# Proximity partners of Zika virus NS5 in human HEK293 cells (BioID)

NS5 is the largest Zika virus protein and carries both the viral RNA-dependent RNA polymerase and an RNA cap methyltransferase. Unlike the membrane-anchored viral proteins, flavivirus NS5 can enter the nucleus. Here it was fused to the BirA biotin ligase at either end and expressed on induction in T-REx HEK293 cells, and proteins near it were biotinylated, captured on streptavidin and compared with negative-control BioID samples.

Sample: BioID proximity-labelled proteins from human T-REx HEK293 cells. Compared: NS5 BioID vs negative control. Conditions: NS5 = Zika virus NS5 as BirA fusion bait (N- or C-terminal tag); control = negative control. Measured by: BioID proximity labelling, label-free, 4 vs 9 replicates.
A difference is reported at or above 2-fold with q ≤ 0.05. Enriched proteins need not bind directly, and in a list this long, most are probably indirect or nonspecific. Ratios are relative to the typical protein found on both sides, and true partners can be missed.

Of 9313 proteins tested, 203 were enriched.

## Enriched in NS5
gene	fold	consistent replicates	q
ELL	50-fold	4/4	7e-05
CTR9	45-fold	4/4	0.0003
TNPO2	36-fold	4/4	0.0005
ICE1	36-fold	4/4	6e-05
CDC40	26-fold	4/4	0.0008
ZDBF2	23-fold	4/4	0.0008
EAF1	23-fold	4/4	0.0003
UBR5	18-fold	4/4	0.0003
DHX35	18-fold	4/4	0.0009
FBRS	18-fold	4/4	0.04
CDC20	16-fold	4/4	0.006
KBTBD6	16-fold	4/4	0.008
PAF1	16-fold	4/4	0.004
ANKRD11	15-fold	4/4	0.003
MGA	15-fold	4/4	0.001
COIL	14-fold	4/4	0.002
TAF5	14-fold	4/4	0.001
PAXBP1	14-fold	4/4	0.01
BCOR	14-fold	4/4	0.004
SLX9	14-fold	4/4	0.007
CHD8	13-fold	4/4	0.01
C1orf52	13-fold	4/4	0.01
LEO1	13-fold	4/4	0.002
TAF1/TAF1L	13-fold	4/4	0.002
CASP8AP2	12-fold	4/4	0.002
ISOC2	12-fold	4/4	0.0009
BRPF1	11-fold	4/4	0.003
PELP1	11-fold	4/4	0.01
ZMYM4	10-fold	4/4	0.01
MED4	10-fold	4/4	0.002
ICE2	10-fold	4/4	0.02
PRPF38A	10-fold	4/4	0.004
CHD1	9.9-fold	4/4	0.02
RBM20	9.8-fold	4/4	0.007
RBBP6	9.7-fold	4/4	0.009
MLLT6	9.7-fold	4/4	0.003
THOC6	9.6-fold	4/4	0.02
NVL	9.4-fold	4/4	0.005
HDAC5	9.4-fold	4/4	0.02
ZFC3H1	9.3-fold	4/4	0.009
ESF1	9.3-fold	4/4	0.04
TAF6	9.3-fold	4/4	0.009
NELFCD	9-fold	4/4	0.02
SUPT6H	8.8-fold	4/4	0.05
PHF8	8.8-fold	4/4	0.007
IWS1	8.7-fold	4/4	0.003
WDR5	8.6-fold	4/4	0.003
UTP15	8.3-fold	4/4	0.007
DGCR8	8.3-fold	4/4	0.008
WRNIP1	8.3-fold	4/4	0.02
RSRC1	8.2-fold	4/4	0.006
KPNA6	8.2-fold	4/4	0.04
TFIP11	8.2-fold	4/4	0.04
MLLT3	8.1-fold	4/4	0.01
DDX41	8-fold	4/4	0.03
BRCA1	8-fold	4/4	0.004
NUP153	7.9-fold	4/4	0.0008
YEATS2	7.9-fold	4/4	0.02
JMJD6	7.8-fold	4/4	0.008
URB1	7.7-fold	4/4	0.002
DBT	7.7-fold	4/4	0.03
SPEN	7.7-fold	4/4	0.0009
NOL8	7.6-fold	4/4	0.02
SBNO1	7.5-fold	4/4	0.01
POM121C/POM121	7.5-fold	4/4	0.004
SUPT3H	7.3-fold	4/4	0.01
MRPL4	7.3-fold	4/4	0.02
TBL1XR1	7.2-fold	4/4	0.008
ZNF318	7.2-fold	4/4	0.01
CLSPN	7.2-fold	4/4	0.008
USP34	7.2-fold	4/4	0.02
MRPS2	7.1-fold	4/4	0.008
NUP98	7-fold	4/4	0.04
SIN3B	7-fold	4/4	0.009
TTC14	7-fold	4/4	0.03
NCOR1	7-fold	4/4	0.003
ZBTB10	7-fold	4/4	0.01
VPS13D	6.9-fold	4/4	0.04
SETD2	6.9-fold	4/4	0.007
CHD7	6.7-fold	4/4	0.01
ACOT2	6.7-fold	4/4	0.04
NCBP1	6.7-fold	4/4	0.006
OAT	6.6-fold	4/4	0.04
BRIP1	6.6-fold	4/4	0.04
CAPRIN2	6.5-fold	4/4	0.01
RBM12B	6.4-fold	4/4	0.01
PPHLN1	6.4-fold	4/4	0.02
SUGP2	6.4-fold	4/4	0.002
MRPS22	6.4-fold	4/4	0.03
TADA1	6.3-fold	4/4	0.01
RBBP5	6.3-fold	4/4	0.02
GPBP1	6.3-fold	4/4	0.03
RNF40	6.3-fold	4/4	0.04
MRPL49	6.3-fold	4/4	0.02
ZNF687	6.2-fold	4/4	0.009
MED1	6.2-fold	4/4	0.002
GTF2E1	6.2-fold	4/4	0.003
SUPT5H	6.1-fold	4/4	0.009
CPSF1	6.1-fold	4/4	0.003
ZNF451	6-fold	4/4	0.03
BRWD1	5.9-fold	4/4	0.02
BEND3	5.9-fold	4/4	0.007
PWP2	5.8-fold	4/4	0.02
WRAP53	5.8-fold	4/4	0.03
TEX10	5.7-fold	4/4	0.04
KAT7	5.7-fold	4/4	0.02
SFSWAP	5.7-fold	4/4	0.02
TRIM56	5.6-fold	4/4	0.03
NCBP3	5.6-fold	4/4	0.01
PCGF1	5.6-fold	4/4	0.04
SRRM2	5.5-fold	4/4	0.02
ATG7	5.5-fold	4/4	0.01
POLR2A	5.4-fold	4/4	0.01
BRMS1L	5.4-fold	4/4	0.03
ZNF507	5.3-fold	4/4	0.02
AFF4	5.2-fold	4/4	0.001
ZBTB21	5.1-fold	4/4	0.05
DIDO1	5-fold	4/4	0.04
RAD18	5-fold	4/4	0.008
PHAX	5-fold	4/4	0.004
NUP50	5-fold	4/4	0.002
TAF4	5-fold	4/4	0.02
GSE1	4.9-fold	4/4	0.04
CACTIN	4.9-fold	4/4	0.02
MCM3AP	4.8-fold	4/4	0.03
SLU7	4.8-fold	4/4	0.02
TPR	4.8-fold	4/4	0.02
ACACA	4.8-fold	4/4	0.007
ZSCAN18	4.8-fold	4/4	0.04
MED14	4.7-fold	4/4	0.04
PRP4K	4.7-fold	4/4	0.03
GTF3C3	4.7-fold	4/4	0.03
TSHZ3	4.7-fold	4/4	0.02
KRI1	4.6-fold	4/4	0.007
SRRM1	4.6-fold	4/4	0.05
RTF1	4.5-fold	4/4	0.01
KDM2B	4.5-fold	4/4	0.02
MMTAG2	4.5-fold	4/4	0.02
TCOF1	4.5-fold	4/4	0.003
PNISR	4.4-fold	4/4	0.006
PCCB	4.4-fold	4/4	0.03
THOC1	4.4-fold	4/4	0.05
ZMYM2	4.4-fold	4/4	0.03
RNF113A	4.4-fold	4/4	0.03
BCLAF1	4.4-fold	4/4	0.002
RPRD2	4.4-fold	4/4	0.03
ZC3H18	4.3-fold	4/4	0.02
MTREX	4.2-fold	4/4	0.02
XRRA1	4.2-fold	4/4	0.01
DKC1	4.2-fold	4/4	0.02
VIRMA	4.2-fold	4/4	0.05
RBM3	4.1-fold	4/4	0.04
DDX23	4-fold	4/4	0.004
NCBP2	4-fold	4/4	0.03
NPAT	4-fold	4/4	0.04
CSNK2A1	4-fold	4/4	0.007
CHERP	4-fold	4/4	0.02
KPNA3	4-fold	4/4	0.01
NDUFA9	3.9-fold	4/4	0.03
WDR3	3.9-fold	4/4	0.02
MRPL41	3.9-fold	4/4	0.03
SPDL1	3.9-fold	4/4	0.03
FIP1L1	3.8-fold	4/4	0.01
CDK9	3.8-fold	4/4	0.05
CRNKL1	3.8-fold	4/4	0.02
SUGP1	3.7-fold	4/4	0.03
GAR1	3.7-fold	4/4	0.03
MFAP1	3.5-fold	4/4	0.05
KDM1A	3.5-fold	4/4	0.02
PRPF40A	3.5-fold	4/4	0.03
HEXIM1	3.5-fold	4/4	0.008
PTCD3	3.4-fold	4/4	0.04
BPTF	3.4-fold	4/4	0.02
KDM3B	3.3-fold	4/4	0.02
NAT10	3.3-fold	4/4	0.01
PHF3	3.3-fold	4/4	0.03
WDR82	3.3-fold	4/4	0.01
THRAP3	3.3-fold	4/4	0.02
RPL18A	3.3-fold	4/4	0.05
U2SURP	3.2-fold	4/4	0.03
PNN	3.2-fold	4/4	0.02
WDR70	3.2-fold	4/4	0.01
CDC5L	3.1-fold	4/4	0.03
HDGFL2	3.1-fold	4/4	0.02
SNRNP200	3.1-fold	4/4	0.04
ZC3H4	3-fold	4/4	0.01
RANBP2	3-fold	4/4	0.008
PRPF19	3-fold	4/4	0.007
NOC2L	3-fold	4/4	0.05
PRPF3	3-fold	4/4	0.03
LENG8	2.9-fold	4/4	0.03
HTATSF1	2.9-fold	4/4	0.02
PSME3IP1	2.9-fold	4/4	0.03
BRD4	2.8-fold	4/4	0.04
PPP1R10	2.8-fold	4/4	0.03
RBM10	2.7-fold	4/4	0.02
NP_115949.3	2.6-fold	4/4	0.03
YJU2	2.6-fold	4/4	0.05
KPNB1	2.6-fold	4/4	0.01
NUP107	2.6-fold	4/4	0.03

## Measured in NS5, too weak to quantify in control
gene	replicates detected
CLASRP	4/4
RNF19B/RNF19A	4/4
DCAF5	4/4

The enriched neighbours are largely nuclear factors of RNA polymerase II transcription. These include the PAF1 complex (CTR9, PAF1, LEO1), ELL with EAF1, the little elongation complex subunit ICE1, AFF4, and TFIID subunits TAF1 and TAF5. The bait was expressed alone rather than during infection, so its localization may differ from that in infected cells.